Title: Bnip3l (BCL2 interacting protein 3 like), Rattus norvegicus [Q4G086]

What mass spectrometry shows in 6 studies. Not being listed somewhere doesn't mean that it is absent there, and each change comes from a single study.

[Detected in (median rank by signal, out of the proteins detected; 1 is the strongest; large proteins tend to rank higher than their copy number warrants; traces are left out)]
* NR8383 cells — rank 2500 of 6000 (1 study)
* kidney tubules — rank 3400 of 5900 (1 study)
* cerebellum molecular layer — rank 3300 of 5100 (1 study)
* cerebellar white matter — rank 3400 of 4900 (1 study)
* cultured neuronal cells — rank 4200 of 6300 (1 study)
* glomerulus — rank 4200 of 6200 (1 study)
* heart primordium — rank 4800 of 7200 (1 study)
* bone marrow mesenchymal stromal cells — rank 5000 of 7300 (1 study)